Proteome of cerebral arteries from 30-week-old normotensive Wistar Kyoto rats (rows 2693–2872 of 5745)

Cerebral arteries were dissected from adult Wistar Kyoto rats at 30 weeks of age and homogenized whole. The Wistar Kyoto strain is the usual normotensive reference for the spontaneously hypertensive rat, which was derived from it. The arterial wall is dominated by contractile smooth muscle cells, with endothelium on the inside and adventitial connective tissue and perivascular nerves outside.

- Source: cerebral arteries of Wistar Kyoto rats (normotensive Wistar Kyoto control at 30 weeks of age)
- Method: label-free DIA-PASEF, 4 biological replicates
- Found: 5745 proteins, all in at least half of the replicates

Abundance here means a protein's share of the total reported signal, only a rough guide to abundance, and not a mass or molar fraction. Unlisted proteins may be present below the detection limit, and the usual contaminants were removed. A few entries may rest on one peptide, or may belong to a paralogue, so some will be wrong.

- Hp, Haptoglobin [P06866] | 58 ppm
- Zhx2, Zinc fingers and homeoboxes protein 2 [Q80VX4] | 57 ppm
- Tnpo3 | 57 ppm
- Ccn3, CCN family member 3 [Q9QZQ5] | 57 ppm
- Zeb1, Zinc finger E-box-binding homeobox 1 [Q62947] | 57 ppm
- Cmc1 | 57 ppm
- Camk2a, Calcium/calmodulin-dependent protein kinase type II subunit alpha [P11275] | 57 ppm
- Cav2, Caveolin-2 [Q2IBC5] | 57 ppm
- Mecr, Enoyl-[acyl-carrier-protein] reductase, mitochondrial [Q9Z311] | 57 ppm
- Agpat3 | 57 ppm
- Otud7b | 57 ppm
- Triobp | 57 ppm
- Tspan31, Tetraspanin-31 [Q5U1V9] | 57 ppm
- Foxred1 | 57 ppm
- Vps13a | 57 ppm
- Skic8, Superkiller complex protein 8 [Q4V7A0] | 57 ppm
- Nkiras2 | 57 ppm
- Ccdc88a | 57 ppm
- Mt-Cyb | 57 ppm
- Dnajc8, DnaJ homolog subfamily C member 8 [Q642C0] | 57 ppm
- Arap1 | 57 ppm
- Sec61a2 | 57 ppm
- Fryl | 57 ppm
- Lemd3 | 57 ppm
- Clic5, Chloride intracellular channel protein 5 [Q9EPT8] | 57 ppm
- Atp6v1g1 | 57 ppm
- Dhx29 | 57 ppm
- Rhbdd1, Rhomboid-related protein 4 [Q4V8F3] | 57 ppm
- Uba6 | 57 ppm
- Npnt | 57 ppm
- U2surp | 57 ppm
- Lrch1 | 57 ppm
- Ppp1r18 | 57 ppm
- Mtif3 | 57 ppm
- Capn7 | 57 ppm
- Sub1, Activated RNA polymerase II transcriptional coactivator p15 [Q63396] | 56 ppm
- Rufy1 | 56 ppm
- Vamp7, Vesicle-associated membrane protein 7 [Q9JHW5] | 56 ppm
- Rbp4, Retinol-binding protein 4 [P04916] | 56 ppm
- Emilin1 | 56 ppm
- Il6st, Interleukin-6 receptor subunit beta [P40190] | 56 ppm
- Abcf1, ATP-binding cassette sub-family F member 1 [Q6MG08] | 56 ppm
- Kirrel1, Kin of IRRE-like protein 1 [Q6X936] | 56 ppm
- Tars3 | 56 ppm
- Sestd1 | 56 ppm
- Tex2 | 56 ppm
- Fkbp15 | 56 ppm
- Flii | 56 ppm
- Xrcc5 | 56 ppm
- Cdc5l, Cell division cycle 5-like protein [O08837] | 56 ppm
- Pmpcb, Mitochondrial-processing peptidase subunit beta [Q03346] | 56 ppm
- Ipo9 | 56 ppm
- Rpl22, Large ribosomal subunit protein eL22 [P47198] | 56 ppm
- Fut8, Alpha-(1,6)-fucosyltransferase [Q6EV76] | 56 ppm
- Mthfd1l | 56 ppm
- Rpl23, Large ribosomal subunit protein uL14 [P62832] | 56 ppm
- Mtrex | 56 ppm
- Psmd8 | 56 ppm
- Scg2, Secretogranin-2 [P10362] | 56 ppm
- Clip1, CAP-Gly domain-containing linker protein 1 [Q9JK25] | 56 ppm
- Palm, Paralemmin-1 [Q920Q0] | 56 ppm
- Wasf2 | 56 ppm
- Slc22a6, Solute carrier family 22 member 6 [O35956] | 56 ppm
- Hacl1, 2-hydroxyacyl-CoA lyase 1 [Q8CHM7] | 56 ppm
- Mark1, Serine/threonine-protein kinase MARK1 [O08678] | 56 ppm
- Cluh | 56 ppm
- Ap1m1, AP-1 complex subunit mu-1 [Q32Q06] | 56 ppm
- Ppp1r21 | 56 ppm
- Camkk2, Calcium/calmodulin-dependent protein kinase kinase 2 [O88831] | 56 ppm
- Creld2, Protein disulfide isomerase Creld2 [Q4G063] | 56 ppm
- Gulp1, PTB domain-containing engulfment adapter protein 1 [Q5PQS4] | 56 ppm
- Atp13a5 | 56 ppm
- Dbn1, Drebrin [Q07266] | 55 ppm
- Ube4a, Ubiquitin conjugation factor E4 A [Q6P7A2] | 55 ppm
- Parp10 | 55 ppm
- Prx, Periaxin [Q63425] | 55 ppm
- Fam20b | 55 ppm
- Birc6 | 55 ppm
- Mmab | 55 ppm
- Nup205 | 55 ppm
- Calcoco1, Calcium-binding and coiled-coil domain-containing protein 1 [Q66HR5] | 55 ppm
- Fkbp10 | 55 ppm
- Stam | 55 ppm
- Srm | 55 ppm
- Pdpk1, 3-phosphoinositide-dependent protein kinase 1 [O55173] | 55 ppm
- Isoc1, Isochorismatase domain-containing protein 1 [Q6I7R3] | 55 ppm
- Map7d1, MAP7 domain-containing protein 1 [A0A8I5ZM56] | 55 ppm
- Acta1, Actin, alpha skeletal muscle [P68136] | 55 ppm
- Atp5mpl, ATP synthase subunit ATP5MPL, mitochondrial [D3Z9R8] | 55 ppm
- Nrcam, Neuronal cell adhesion molecule [P97686] | 55 ppm
- Ldah, Lipid droplet-associated hydrolase [Q5HZX7] | 55 ppm
- Acot8, Acyl-coenzyme A thioesterase 8 [Q8VHK0] | 55 ppm
- Atp2c1, Calcium-transporting ATPase type 2C member 1 [Q64566] | 55 ppm
- Hmbs, Porphobilinogen deaminase [P19356] | 55 ppm
- Lgals8, Galectin-8 [Q62665] | 55 ppm
- Guk1 | 55 ppm
- Ppl | 55 ppm
- Odr4 | 55 ppm
- Inppl1, Phosphatidylinositol 3,4,5-trisphosphate 5-phosphatase 2 [Q9WVR3] | 55 ppm
- Hacd3 | 55 ppm
- Itm2c, Integral membrane protein 2C [Q5PQL7] | 54 ppm
- Dis3l2 | 54 ppm
- Nudcd1 | 54 ppm
- Ppil1 | 54 ppm
- Ercc4 | 54 ppm
- Coro7, Coronin-7 [O35828] | 54 ppm
- Sf3a3 | 54 ppm
- Hnrnpk, Heterogeneous nuclear ribonucleoprotein K [P61980] | 54 ppm
- Hs1bp3 | 54 ppm
- Pcyt2, Ethanolamine-phosphate cytidylyltransferase [O88637] | 54 ppm
- Aasdhppt, L-aminoadipate-semialdehyde dehydrogenase-phosphopantetheinyl transferase [B2RYJ4] | 54 ppm
- Spon1, Spondin-1 [P35446] | 54 ppm
- Nars2 | 54 ppm
- Mrps11 | 54 ppm
- Nsun2 | 54 ppm
- Gipc1, PDZ domain-containing protein GIPC1 [Q9Z254] | 54 ppm
- Atp23 | 54 ppm
- Dctn3 | 54 ppm
- Gmfb, Glia maturation factor beta [Q63228] | 54 ppm
- Tgfb3, Transforming growth factor beta-3 proprotein [Q07258] | 54 ppm
- Fam3c, Protein FAM3C [Q810F4] | 54 ppm
- Lancl2 | 54 ppm
- Dpysl5, Dihydropyrimidinase-related protein 5 [Q9JHU0] | 54 ppm
- Cic | 54 ppm
- Jcad | 54 ppm
- Acap2, Arf-GAP with coiled-coil, ANK repeat and PH domain-containing protein 2 [Q5FVC7] | 53 ppm
- Exoc4, Exocyst complex component 4 [Q62824] | 53 ppm
- Spg21, Maspardin [Q5XIC4] | 53 ppm
- Ctnna3 | 53 ppm
- Ahcyl1, S-adenosylhomocysteine hydrolase-like protein 1 [B5DFN2] | 53 ppm
- Tor1a, Torsin-1A [Q68G38] | 53 ppm
- Tfg | 53 ppm
- Tapt1 | 53 ppm
- Phldb1, Pleckstrin homology-like domain family B member 1 [Q63312] | 53 ppm
- Plcg1, 1-phosphatidylinositol 4,5-bisphosphate phosphodiesterase gamma-1 [P10686] | 53 ppm
- Aars2, Alanine--tRNA ligase, mitochondrial [D3ZX08] | 53 ppm
- Raver1, Ribonucleoprotein PTB-binding 1 [Q5XI28] | 53 ppm
- Saraf, Store-operated calcium entry-associated regulatory factor [Q6AYN2] | 53 ppm
- Nol3, Nucleolar protein 3 [Q62881] | 53 ppm
- Ctnna2 | 53 ppm
- Snx17, Sorting nexin-17 [Q6AYS6] | 53 ppm
- Samd9l1 | 53 ppm
- Epb41 | 53 ppm
- Ddx3x | 53 ppm
- Maged2 | 53 ppm
- Ap3s1 | 53 ppm
- Peak1 | 53 ppm
- Pofut1, GDP-fucose protein O-fucosyltransferase 1 [Q6EV70] | 53 ppm
- Tafazzin | 53 ppm
- Lrrfip2, Leucine-rich repeat flightless-interacting protein 2 [Q4V7E8] | 53 ppm
- Cdh19 | 53 ppm
- Eea1 | 53 ppm
- Abhd1, Protein ABHD1 [Q5RK23] | 53 ppm
- Trmt10c, tRNA methyltransferase 10 homolog C [Q5U2R4] | 53 ppm
- Rabep1, Rab GTPase-binding effector protein 1 [O35550] | 53 ppm
- Rps9, Small ribosomal subunit protein uS4 [P29314] | 53 ppm
- Egflam, Pikachurin [B4F785] | 52 ppm
- Rab8b, Ras-related protein Rab-8B [P70550] | 52 ppm
- Mgat1, Alpha-1,3-mannosyl-glycoprotein 2-beta-N-acetylglucosaminyltransferase [Q09325] | 52 ppm
- Mrps23 | 52 ppm
- Gapvd1 | 52 ppm
- Syne3 | 52 ppm
- Slc25a13, Electrogenic aspartate/glutamate antiporter SLC25A13, mitochondrial [F1LZW6] | 52 ppm
- Rab34, Ras-related protein Rab-34 [Q5U1Y1] | 52 ppm
- Nectin2 | 52 ppm
- Atp6v0c, V-type proton ATPase 16 kDa proteolipid subunit c [P63081] | 52 ppm
- Dnm3, Dynamin-3 [Q08877] | 52 ppm, seen in 3 of 4
- Glce | 52 ppm
- Phldb2 | 52 ppm
- Hdhd2, Haloacid dehalogenase-like hydrolase domain-containing protein 2 [Q6AYR6] | 52 ppm
- Gpm6a, Neuronal membrane glycoprotein M6-a [Q812E9] | 52 ppm
- Hdac6, Protein deacetylase HDAC6 [A0A8I6GM68] | 52 ppm
- Cadm1, Cell adhesion molecule 1 [Q6AYP5] | 52 ppm
- Mtpap | 52 ppm
- Afdn, Afadin [O35889] | 52 ppm
- Specc1l, Cytospin-A [Q2KN99] | 52 ppm
- LOC102550729 | 52 ppm
- Slc6a11, Sodium- and chloride-dependent GABA transporter 3 [P31647] | 52 ppm
- Gabarapl2, Gamma-aminobutyric acid receptor-associated protein-like 2 [P60522] | 52 ppm
- Ubqln2 | 52 ppm